Homo sapiens Gamma-glutamylaminecyclotransferase (GGACT)

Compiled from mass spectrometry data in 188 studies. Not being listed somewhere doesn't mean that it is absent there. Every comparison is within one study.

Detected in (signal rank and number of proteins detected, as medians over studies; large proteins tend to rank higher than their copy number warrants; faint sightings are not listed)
kidney tubules [no. 470 of 5000 (1 study)]
jejunal enterocytes [no. 670 of 6200 (1 study)]
jejunal mucosa [no. 720 of 6400 (1 study)]
jejunal enteroids [no. 750 of 6700 (1 study)]
kidney cortex [no. 840 of 4600 (2 studies, 790 to 890)]
kidney tubulointerstitium [no. 1100 of 6800 (1 study)]
urine [no. 720 of 2000 (5 studies, 410 to 1700)]
sperm [no. 1400 of 5000 (5 studies, 1000 to 3800)]
kidney [no. 1200 of 2800 (6 studies, 450 to 1800)]
hepatocytes [no. 1300 of 3500 (5 studies, 750 to 1700)]
bone marrow plasma cells [no. 1400 of 3900 (1 study)]
exocrine pancreas [no. 1700 of 5800 (2 studies, 1600 to 1800)]
semen [no. 990 of 1800 (1 study)]
testis [no. 1200 of 2000 (1 study)]
primary hepatocytes [no. 1900 of 4900 (3 studies, 980 to 2600)]
hepatocyte spheroids [no. 1600 of 3400 (2 studies, 1400 to 1900)]
THP-1 cells [no. 2100 of 5100 (11 studies, middle half 2000 to 2800)]
THP-1 macrophages [no. 2100 of 4900 (5 studies, 1400 to 2900)]
KMS-34 cells [no. 2100 of 4700 (1 study)]
skin organoid epidermis [no. 2700 of 7100 (1 study)]
cerebellum [no. 2100 of 3900 (1 study)]
intestinal epithelial cell monolayers [no. 2500 of 5500 (1 study)]
regulatory T cells [no. 2000 of 3100 (1 study)]
liver [no. 2500 of 4900 (13 studies, middle half 1900 to 2600)]
anterior lens capsule [no. 2700 of 5500 (1 study)]
dermal fibroblasts [no. 3100 of 7100 (2 studies, 2300 to 3900)]
mobilized peripheral blood CD34+ cells [no. 3400 of 8300 (1 study)]
ovarian tumor [no. 3500 of 8900 (1 study)]
platelets [no. 2300 of 3800 (2 studies, 2100 to 2400)]
conventional CD4+ T cells [no. 2000 of 3000 (1 study)]
blood neutrophils [no. 2700 of 5000 (1 study)]
monocyte-derived macrophages [no. 2900 of 5800 (1 study)]
colorectal adenoma [no. 3100 of 6300 (2 studies, 2500 to 3600)]
skeletal muscle fibers [no. 2200 of 3200 (1 study)]
microglia [no. 3300 of 7200 (1 study)]
substantia nigra [no. 2800 of 5200 (1 study)]
cerebral organoids [no. 3200 of 6500 (2 studies, 2200 to 4200)]
leukemic stem/progenitor cells [no. 3500 of 7800 (1 study)]
OVCAR-8 cells [no. 3200 of 6000 (1 study)]
A549 cells [no. 3400 of 7000 (4 studies, 2600 to 4800)]
stratum corneum [no. 2400 of 3500 (1 study)]
SNU-387 cells [no. 3300 of 6300 (2 studies, 2600 to 4000)]
memory T cells [no. 3100 of 5500 (1 study)]
pancreas [no. 3300 of 6200 (3 studies, 860 to 3400)]
choroid plexus organoids [no. 3400 of 6300 (1 study)]
exocrine pancreas parenchyma [no. 3300 of 5900 (1 study)]
rectal cancer [no. 2700 of 4000 (1 study)]
chronic lymphocytic leukemia cells [no. 2700 of 4000 (2 studies, 2500 to 2900)]
perirhinal cortex [no. 3000 of 4900 (1 study)]
liver metastasis [no. 3600 of 7000 (1 study)]
MM.1S cells [no. 3600 of 6800 (5 studies, 2700 to 5800)]
THP-1 cells (Homo sapiens with Semliki Forest virus) [no. 3100 of 4900 (1 study)]
breast tumor [no. 3100 of 4900 (1 study)]
articular chondrocytes [no. 3800 of 7200 (1 study)]
pancreatic islets [no. 3400 of 5800 (2 studies, 2900 to 3800)]
peripheral blood mononuclear cells [no. 3600 of 6500 (2 studies, 3000 to 4200)]
22Rv1 cells [no. 3700 of 6600 (2 studies, 3400 to 3900)]
colorectal tumor [no. 4500 of 10000 (1 study)]
lung tumor [no. 3500 of 5700 (2 studies, 3000 to 4000)]
iPSC-derived macrophages [no. 4400 of 9100 (1 study)]
organotypic epidermis [no. 3800 of 6700 (1 study)]
breast [no. 4000 of 7300 (1 study)]
HEK293T cells [no. 4300 of 8100 (3 studies, 3500 to 4900)]
SW1463 cells [no. 4400 of 8600 (1 study)]
enteroids [no. 3800 of 6300 (1 study)]
brain organoids (Homo sapiens with Oropouche virus) [no. 3500 of 5200 (1 study)]
peripheral blood AML blasts [no. 3600 of 5500 (1 study)]
naive T cells [no. 3600 of 5400 (1 study)]
gingival fibroblasts (Homo sapiens with Human alphaherpesvirus 1) [no. 3600 of 5200 (1 study)]
IGROV1 cells [no. 3600 of 5200 (1 study)]
medulloblastoma [no. 4600 of 8200 (1 study)]
HEK293 cells [no. 4800 of 9000 (5 studies, 640 to 7400)]
intestinal organoid monolayers (Homo sapiens with microbial community) [no. 4000 of 6300 (1 study)]
medulloblastoma tumor [no. 4600 of 8300 (1 study)]
liver spheroids [no. 3900 of 5900 (1 study)]
lung [no. 4800 of 8800 (3 studies, 460 to 5000)]
placenta barrier model [no. 4300 of 7000 (1 study)]
melanoma cells [no. 4000 of 6100 (2 studies, 3300 to 4800)]
Ishikawa cells [no. 4300 of 6800 (1 study)]
OPM-2 cells [no. 4700 of 8100 (1 study)]
colon goblet cells [no. 4300 of 6800 (1 study)]
myocardium [no. 4100 of 6000 (1 study)]
K562 cells [no. 4200 of 6200 (1 study)]
QBI-293 cells [no. 4500 of 7000 (1 study)]
mesenchymal stem cells [no. 4800 of 7500 (1 study)]
CD34+ hematopoietic stem/progenitor cells [no. 4600 of 7000 (1 study)]
HMy2.C1R cells [no. 4900 of 7700 (1 study)]
iPSC-derived midbrain progenitor cells [no. 4600 of 6700 (1 study)]
iPSC-derived neurons [no. 5200 of 8200 (2 studies, 5100 to 5300)]
induced neurons [no. 5000 of 7600 (1 study)]
kidney tubular epithelial cells [no. 5700 of 9200 (1 study)]
MCF7 cells [no. 5500 of 8400 (2 studies, 5000 to 6000)]
colon organoids [no. 5200 of 7400 (1 study)]
SW480 cells [no. 5600 of 8500 (1 study)]
embryonic stem cells [no. 5900 of 9000 (1 study)]
endothelial colony forming cells [no. 5700 of 8300 (1 study)]
LS180 cells [no. 6500 of 11000 (1 study)]
embryoid bodies [no. 6300 of 9000 (1 study)]
PC-3 cells [no. 6300 of 9000 (1 study)]
NCI-H660 cells [no. 6600 of 9500 (1 study)]
MDA-MB-468 cells [no. 7400 of 11000 (1 study)]

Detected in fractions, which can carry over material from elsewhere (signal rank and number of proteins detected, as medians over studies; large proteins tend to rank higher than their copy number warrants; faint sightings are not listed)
hippocampus, RIPA buffer extract [no. 330 of 4200 (1 study)]
kidney tubulointerstitium, extracellular matrix-enriched fraction [no. 220 of 1500 (1 study)]
urine, extracellular vesicles [no. 570 of 2800 (2 studies, 530 to 610)]

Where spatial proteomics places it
cytosol [HEK293 cells, THP-1 cells]
cytosol, including cytoskeleton [MCF7 cells]

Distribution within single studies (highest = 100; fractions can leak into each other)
haematopoietic and lymphoid cancer cell lines 100, thyroid cancer cells 66, autonomic ganglia cancer cell lines 52, large intestine cancer cell lines 49, down to central nervous system cancer cell lines 9
BT-549 cells 100, HCC1187 cells 36, HCC1954 cells 34, LCC2 cells 34, down to HCC70 cells 25
CAL-51 cells 100, T47D cells 85, HCC1143 cells 75, MCF7 cells 56, down to SUM149PT cells 18
BT-549 cells 100, SUM185PE cells 67, HCC1937 cells 66, MDA-MB-468 cells 63, down to MDA-MB-231 cells 44
TALL-104 cells 100, HPB-ALL cells 96, TMD5 cells 70, COG-LL-356h cells 68, down to MHH-CALL-3 cells 5
white adipose tissue 100
SNU-387 cells 100, HLE cells 52, HLF cells 50, HuH-6 cells 29, down to HepG2 cells 5
SNU-387 cells 100, HLE cells 52, HLF cells 51, Huh-6 cells 29, down to HepG2 cells 5

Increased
PeS-9 (4 µM, 48 h) vs DMSO vehicle — human 22Rv1 prostate cancer cells — 1.8-fold (n=3)
22Rv1 prostate cancer cells vs benign RWPE-1 cells, both in MEM — human 22Rv1 prostate cancer cells vs human RWPE-1 benign prostate epithelial cells — 3.9-fold (n=3)
embryoid body differentiation vs undifferentiated stem cells — embryoid bodies differentiated from human HS980 embryonic stem cells vs human HS980 embryonic stem cells — 1.9-fold (n=3)
orthochromatic stage vs polychromatophilic stage — FACS-sorted erythroid cells from in vitro differentiation of human CD34+ hematopoietic stem and progenitor cells — 1.9-fold (n=4)
YRDC knockdown vs control knockdown, both in high threonine medium — human GSC456 glioblastoma stem cells — 1.4-fold (n=4)
gefitinib-resistant HCC827/GR vs parental HCC827 — human HCC827 lung adenocarcinoma cells — 1.9-fold (n=3)
auxin-induced UPF1 depletion (18 h) vs DMSO — human HCT116 cells with auxin-inducible degron-tagged UPF1 — 2-fold (n=5)
chronic heat stress 39 °C for 4 days vs 37 °C, Hsp90β knockout — human HEK293T cells — 1.6-fold (n=3)
Inflachromene (5 days) vs untreated — proliferative early-passage human IMR90 lung fibroblasts — quantified only in Inflachromene (n=3)
day 1 vs day 0 of neuronal differentiation — H9 human embryonic stem cells differentiating into induced neurons by NGN2 induction — 1.6-fold (n=2)
day 2 vs day 0 of neuronal differentiation — H9 human embryonic stem cells differentiating into induced neurons by NGN2 induction — 3.1-fold (n=2)
day 4 vs day 0 of neuronal differentiation — H9 human embryonic stem cells differentiating into induced neurons by NGN2 induction — 4.9-fold (n=2)
day 6 vs day 0 of neuronal differentiation — H9 human embryonic stem cells differentiating into induced neurons by NGN2 induction — 4.9-fold (n=2); this study has 3 more such comparisons
RNF19B activation vs non-targeting control, both after CTL019 CAR-T cells — human JeKo-1 mantle cell lymphoma cells with CRISPR activation — 2.2-fold (n=3)
formalin-fixed paraffin-embedded vs fresh frozen preservation — WHO grade I meningioma tumour tissue from patients — quantified only in FFPE (n=8)
hydroxychloroquine vs water control — human MIA PaCa-2 pancreatic cancer cells — quantified only in HCQ (n=3)
RMC-7977 (168 h) vs DMSO — human PANC-1 pancreatic cancer cells — 3.3-fold (n=3)
differentiated vs undifferentiated, wild type — human SH-SY5Y neuroblastoma cells — 16-fold (n=3)
temozolomide for 3 days vs untreated — human U251 glioblastoma cells under continuous temozolomide treatment — 2.2-fold (n=5)
temozolomide for 6 days vs untreated — human U251 glioblastoma cells under continuous temozolomide treatment — 2.8-fold (n=5)
temozolomide for 10 days vs untreated — human U251 glioblastoma cells under continuous temozolomide treatment — 2.1-fold (n=5)

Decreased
adrenocortical tumour vs normal adrenal tissue — adrenal gland tissue from children — 3.5-fold (n=32)
neoplastic parenchyma vs histologically healthy acinar parenchyma — microdissected parenchymal regions of pancreas from pancreatic ductal adenocarcinoma patients — 7.4-fold (n=9)
chronic heat stress 39 °C for 4 days vs 37 °C, wild type — human HEK293T cells — 1.7-fold (n=3)
iPSC 201B7 vs parental dermal fibroblasts — human induced pluripotent stem cells 201B7 vs human dermal fibroblasts HDF1388 in culture — 7.9-fold (n=3)
day 7 of differentiation vs day 0 iPSCs — human Ff-I01 iPSCs differentiated into hepatocyte-like cells in 2D culture — 1.7-fold (n=3)
day 13 of differentiation vs day 0 iPSCs — human Ff-I01 iPSCs differentiated into hepatocyte-like cells in 2D culture — 1.5-fold (n=3)
day 17 of differentiation vs day 0 iPSCs — human Ff-I01 iPSCs differentiated into hepatocyte-like cells in 2D culture — 2.2-fold (n=2)
chromophobe renal cell carcinoma tumour vs adjacent healthy kidney tissue — adjacent non-tumour kidney tissue from patients with chromophobe renal cell carcinoma — quantified only in healthy kidney (n=10)
hepatocellular carcinoma tumor vs adjacent non-tumor tissue — liver tissue from patients with hepatocellular carcinoma — 3.3-fold (n=124)
autoimmune hepatitis vs metabolic dysfunction-associated steatotic liver disease — liver tissue of adults — 1.5-fold (n=15)
LNCaP prostate cancer cells vs benign RWPE-1 cells, both in MEM — human LNCaP prostate cancer cells vs human RWPE-1 benign prostate epithelial cells — quantified only in RWPE-1 MEM (n=3)
pancreatic ductal adenocarcinoma vs normal — formalin-fixed paraffin-embedded pancreas tissue from people — quantified only in normal (n=9)
PC3 prostate cancer cells vs benign RWPE-1 cells, both in MEM — human PC3 prostate cancer cells vs human RWPE-1 benign prostate epithelial cells — quantified only in RWPE-1 MEM (n=3)
JNJ-64619178 plus indisulam (96 h) vs DMSO — human PSN1 pancreatic cancer cells — 1.7-fold (n=8)
48 h after enzymatic dissociation vs undissociated monolayer — human induced pluripotent stem cell-derived retinal pigment epithelium monolayers — 1.4-fold (n=3)
temozolomide for 21 days vs untreated — human U251 glioblastoma cells under continuous temozolomide treatment — 2-fold (n=5)
TBXT-inhibiting DARPin D4 vs control DARPin E3_5, both with non-targeting sgRNA — human UM-Chor1 chordoma cells expressing Cas9 — 1.8-fold (n=3)

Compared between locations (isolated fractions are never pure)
nucleus vs cytosol, resting cells — Homo sapiens CD4+ T cells — 4.5-fold lower (n=3)
membrane/organelle fraction vs cytosol, resting cells — Homo sapiens CD4+ T cells — 4.4-fold lower (n=3)
HLE cells vs PH5CH hepatocytes — Homo sapiens — quantified only in HLE (n=3)
ductal organoids vs exocrine tissue — Homo sapiens — 7.3-fold lower (n=2)
islets vs exocrine tissue, non-pregnant — Homo sapiens — 2.6-fold lower (n=6)
whole adipose tissue vs stromal vascular fraction — Homo sapiens — quantified only in Adipose tissue (n=7)